== UBE3B – Ubiquitin-protein ligase E3B in Homo sapiens ==

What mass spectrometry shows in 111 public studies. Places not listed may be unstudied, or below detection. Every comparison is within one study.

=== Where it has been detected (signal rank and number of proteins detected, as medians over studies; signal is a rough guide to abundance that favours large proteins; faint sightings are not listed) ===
MDA-MB-231-LM2 cells: no. 1600 of 5600 (1 study)
HMC3 cells: no. 2000 of 8200 (1 study)
SK-BR-3 cells: no. 1700 of 5600 (1 study)
LM2 cells: no. 2400 of 7100 (1 study)
blood platelets: no. 1900 of 4100 (1 study)
soleus muscle: no. 2600 of 5800 (1 study)
prefrontal cortex: no. 3200 of 8500 (1 study)
COR-L24 cells: no. 3200 of 8500 (1 study)
THP-1 macrophages (Homo sapiens with Vaccinia virus): no. 3000 of 7200 (1 study)
THP-1 macrophages: no. 3000 of 7100 (1 study)
D283 Med cells: no. 3600 of 9600 (1 study)
TT cells: no. 3500 of 8100 (1 study)
white matter: no. 3400 of 6900 (1 study)
heart left ventricle: no. 3400 of 6800 (2 studies, 2400 to 4400)
monocyte-derived macrophages: no. 3200 of 5700 (1 study)
skeletal muscle: no. 3000 of 5100 (1 study)
occipital cortex: no. 2600 of 3800 (1 study)
temporal cortex: no. 3300 of 5300 (1 study)
liver: no. 3800 of 7000 (2 studies, 2500 to 5200)
organotypic epidermis: no. 3800 of 6700 (1 study)
NCI-H660 cells: no. 4600 of 9500 (1 study)
cerebral cortex: no. 3200 of 4700 (2 studies, 2600 to 3900)
AML cells: no. 3600 of 5700 (1 study)
BT-474 cells: no. 4200 of 7700 (2 studies, 1600 to 6900)
sperm: no. 4000 of 6800 (2 studies, 3300 to 4700)
dermal fibroblasts: no. 4100 of 7200 (2 studies, 2900 to 5300)
hippocampus: no. 3600 of 5300 (1 study)
mesenchymal stem cells: no. 3900 of 6300 (1 study)
NCI-H1568 cells: no. 4200 of 7200 (1 study)
pancreatic tumor: no. 4400 of 7600 (1 study)
MDA-MB-468 cells: no. 4500 of 8200 (2 studies, 2200 to 6900)
cultured breast cell line: no. 4200 of 6900 (1 study)
kidney tubular epithelial cells: no. 4800 of 9200 (1 study)
ARPE-19 cells: no. 4700 of 8300 (1 study)
HFFF-TERT fibroblasts (Homo sapiens with human cytomegalovirus): no. 4400 of 7300 (1 study)
K029A cells: no. 4100 of 6300 (1 study)
dermal microvascular endothelial cells: no. 4200 of 6500 (1 study)
fibroblasts: no. 4500 of 7300 (1 study)
glioma stem cells: no. 4500 of 7000 (1 study)
fibroblasts (Homo sapiens with Murine respirovirus): no. 4500 of 7300 (1 study)
enteroids: no. 4200 of 6300 (1 study)
HT-1080 cells: no. 5000 of 8900 (1 study)
HEK293 cells: no. 4800 of 7900 (2 studies, 4600 to 5000)
MDA-MB-231 cells: no. 4900 of 8500 (4 studies, 1800 to 5900)
KBM-7 cells: no. 4700 of 7500 (1 study)
HEK293T cells: no. 4800 of 7800 (3 studies, 3200 to 5800)
1BR3-hTERT cells: no. 4700 of 7400 (1 study)
MCF7 cells: no. 4700 of 7300 (4 studies, 2100 to 6200)
MEL202 R625G-DEG cells: no. 4900 of 7900 (1 study)
iPSC-derived neurons: no. 4800 of 7500 (2 studies, 3900 to 5600)
K562 cells: no. 5000 of 8100 (1 study)
hTERT RPE-1 cells: no. 4800 of 7100 (1 study)
MCF7 and T47D cells: no. 4900 of 7400 (1 study)
SH-SY5Y cells: no. 5500 of 9400 (3 studies, 4900 to 5700)
VCaP cells: no. 4800 of 7100 (1 study)
PC-3 cells: no. 5200 of 8300 (2 studies, 5200 to 5300)
induced neurons: no. 5100 of 7600 (1 study)
iPSC-derived neural cells: no. 5300 of 8300 (1 study)
NALM-6 cells: no. 5300 of 8100 (1 study)
A375 cells: no. 5500 of 9000 (1 study)
breast: no. 5000 of 7300 (1 study)
A549 cells: no. 5100 of 7400 (4 studies, 4300 to 5200)
valve interstitial cells: no. 5200 of 7600 (1 study)
LNCaP cells: no. 5600 of 8800 (1 study)
cultured cancer cells: no. 5500 of 8300 (1 study)
SK-MEL-28 cells: no. 6400 of 11000 (1 study)
HaCaT cells: no. 5900 of 9000 (2 studies, 5200 to 6600)
blood outgrowth endothelial cells: no. 5700 of 8300 (1 study)
HCT116 cells: no. 6300 of 9900 (2 studies, 5700 to 6800)
Mast97 cells: no. 5900 of 8700 (1 study)
Flp-In T-REx 293 cells: no. 5800 of 8300 (1 study)
IMR-90 cells: no. 5800 of 8500 (1 study)
PSN1 cells: no. 6000 of 8900 (1 study)
Huh7 cells: no. 7000 of 11000 (1 study)
LS180 cells: no. 7100 of 11000 (1 study)
1321N1 cells: no. 7400 of 11000 (1 study)

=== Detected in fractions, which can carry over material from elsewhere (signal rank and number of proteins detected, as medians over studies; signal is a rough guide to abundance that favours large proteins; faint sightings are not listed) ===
angular gyrus, sarkosyl-insoluble fraction: no. 830 of 7500 (1 study)

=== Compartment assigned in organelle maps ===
cytosol (UniProt gives postsynaptic density): NCI-H727 cells

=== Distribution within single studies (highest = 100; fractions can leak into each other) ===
HCC1419 cells 100, T47D cells 71, HCC38 cells 55, MCF7 cells 50, down to SUM149PT cells 39
COR-L24 cells 100, TT cells 74

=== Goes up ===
human 22Rv1 prostate cancer cells vs human RWPE-1 benign prostate epithelial cells | 22Rv1 prostate cancer cells vs benign RWPE-1 cells, both in MEM | 2.1× (n=3)
human acute myeloid leukaemia cells | TGS1 knockdown vs control shRNA | 1.7× (n=3)
10-week cortical organoids differentiated from human induced pluripotent stem cells vs human induced pluripotent stem cells (UCLiOO017-A-1 line) | cortical organoids (IDMA medium) vs undifferentiated iPSCs | quantified only in IDMA organoid (n=3)
10-week cortical organoids differentiated from human induced pluripotent stem cells vs human induced pluripotent stem cells (UCLiOO017-A-1 line) | cortical organoids (BrainPhys medium) vs undifferentiated iPSCs | quantified only in BrainPhys organoid (n=3)
embryoid bodies differentiated from human hi12 iPSCs vs human hi12 induced pluripotent stem cells | embryoid bodies vs iPSCs | 1.5× (n=3)
embryoid bodies differentiated from human H9 embryonic stem cells vs human H9 embryonic stem cells | embryoid body differentiation vs undifferentiated stem cells | 1.3× (n=3)
embryoid bodies differentiated from human HS980 embryonic stem cells vs human HS980 embryonic stem cells | embryoid body differentiation vs undifferentiated stem cells | 1.6× (n=3)
human HCC827 lung adenocarcinoma cells | gefitinib-resistant HCC827/GR vs parental HCC827 | 5.4× (n=3)
human HEK293 cells | FLAG-UPF3A overexpression vs wild type | quantified only in UPF3A overexpression (n=4)
human HEK293T cells | chronic heat stress 39 °C for 4 days vs 37 °C, wild type | 1.8× (n=3)
human HEK293T cells | chronic heat stress 39 °C for 4 days vs 37 °C, Hsp90α knockout | 2.5× (n=3)
human HEK293T cells | chronic heat stress 39 °C for 4 days vs 37 °C, Hsp90β knockout | 1.6× (n=3)
human HepG2 hepatoma cells | diclofenac plus interleukin-6 vs interleukin-6 alone | 3.3× (n=3)
human hiPSC-derived Ngn2-induced neurons vs human hiPSCs | Ngn2-induced neurons (18 days) vs hiPSCs | 25× (n=2)
H9 human embryonic stem cells differentiating into induced neurons by NGN2 induction | day 1 vs day 0 of neuronal differentiation | 1.4× (n=2)
H9 human embryonic stem cells differentiating into induced neurons by NGN2 induction | day 2 vs day 0 of neuronal differentiation | 2.9× (n=2)
H9 human embryonic stem cells differentiating into induced neurons by NGN2 induction | day 4 vs day 0 of neuronal differentiation | 3.3× (n=2)
H9 human embryonic stem cells differentiating into induced neurons by NGN2 induction | day 6 vs day 0 of neuronal differentiation | 3.7× (n=2); this study has 3 more such comparisons
human iPSC-derived cells carrying doxycycline-inducible NGN2, cultured feeder-free | day 7 of neuronal induction vs undifferentiated iPSCs | 3.9× (n=3)
human iPSC-derived cells carrying doxycycline-inducible NGN2, cultured feeder-free | day 14 of neuronal induction vs undifferentiated iPSCs | 3.9× (n=3)
human induced pluripotent stem cells differentiated into keratinocytes in culture | day 17 of differentiation vs day 0 | 1.8× (n=5)
human induced pluripotent stem cells differentiated into keratinocytes in culture | passage 0 vs day 17 of differentiation | 1.6× (n=5)
human Ff-I01 iPSCs differentiated into hepatocyte-like cells in 2D culture | day 21 of differentiation vs day 0 iPSCs | 1.7× (n=3)
human LNCaP cells grown in charcoal-stripped serum medium | 10 nM R1881 vs ethanol vehicle | 1.8× (n=3)
human MDA-MB-231 breast cancer cells | palbociclib (7 days) vs DMSO, in serum-containing medium | 1.4× (n=2)
human PC3 prostate cancer cells vs human RWPE-1 benign prostate epithelial cells | PC3 prostate cancer cells vs benign RWPE-1 cells, both in MEM | 2.6× (n=3)
human naive pluripotent stem cells differentiated in 2D culture toward trophectoderm | 2% DMSO vs N2B27 medium without DMSO | 2.1×
human U937 promonocytic cells | DON plus prostratin vs untreated | 1.3× (n=3)

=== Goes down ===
human A375 melanoma cells | CR-1-31-B (10 nM, 36 h) vs DMSO | quantified only in A375 DMSO (n=4)
extracellular vesicles isolated from human amniotic fluid | term vs second trimester gestation | 2.2× (n=6)
human HCT-116 colon cancer cells | CB039 (24 h) vs DMSO | 2.3× (n=4)
human HCT-116 colon cancer cells | CB093 (24 h) vs DMSO | 2.1× (n=4)
human HCT116 cells with auxin-inducible degron-tagged UPF1 | auxin-induced UPF1 depletion (18 h) vs DMSO | 1.7× (n=5)
human HCT116 cells with auxin-inducible degron-tagged UPF1 | auxin-induced UPF1 depletion (24 h) vs DMSO | 1.6× (n=4)
human HEK293 wild-type cells | hypoxia (1% O2, 1 week) vs normoxia (21% O2) | 1.5× (n=3)
human LNCaP cells | compound T (48 h) vs DMSO | 1.8× (n=3)
human MCF7 breast cancer cells | tamoxifen-resistant (TAMR) vs parental, both serum-starved and unstimulated | quantified only in parental 0 min (n=3)
human MDA-MB-231 triple-negative breast cancer cells | cisplatin-resistant vs cisplatin-sensitive | 2.9× (n=3)
human PSN1 pancreatic cancer cells | JNJ-64619178 plus indisulam (96 h) vs DMSO | 1.8× (n=8)
in vitro differentiated human SGBS adipocytes | 10 µM TBBPA vs DMSO (8 days) | 1.6× (n=4)
tissue-engineered human veins | reconditioning with whole blood vs decellularized | 1.8× (n=15)

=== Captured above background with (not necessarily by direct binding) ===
GFP-Trap pull-downs from lentivirally transduced human HUVECs | mEGFP-SEC22B pull-down vs mEGFP alone pull-down | quantified only in SEC22B-GFP (n=3)

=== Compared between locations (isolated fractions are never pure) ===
washed milk fat globules from human breast milk | milk fat globule membrane fraction vs intact milk fat globules | 11× higher (n=12)
Homo sapiens CD4+ T cells | nucleus vs cytosol, resting cells | 2.9× lower (n=3)
Homo sapiens CD4+ T cells | membrane/organelle fraction vs cytosol, resting cells | 1.8× lower (n=3)

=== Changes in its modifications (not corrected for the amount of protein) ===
S419 phosphorylation (Q7Z3V4): human cardiac myocytes (HCM) in culture | 10% serum (10 min) vs untreated | 1.6× higher (n=4)
S419 phosphorylation (Q7Z3V4): human HaCaT cells | 10% serum (10 min) vs untreated | 1.6× higher (n=4)
S419 phosphorylation (Q7Z3V4): human HCT116 cells | Salmonella infection (30 min) vs uninfected | 3.4× higher (n=3)
S419 phosphorylation (Q7Z3V4): human HCT116 cells | Salmonella infection for 2 h vs 30 min | 2.5× lower (n=3)
S419 phosphorylation (Q7Z3V4): human OVCAR5 ovarian cancer cells | cisplatin for 24 h vs untreated, V5-CT45 cells | 2.1× lower (n=4)
S624 phosphorylation (Q7Z3V4): human cardiac myocytes (HCM) in culture | 10% serum (10 min) vs untreated | 2.4× lower (n=4)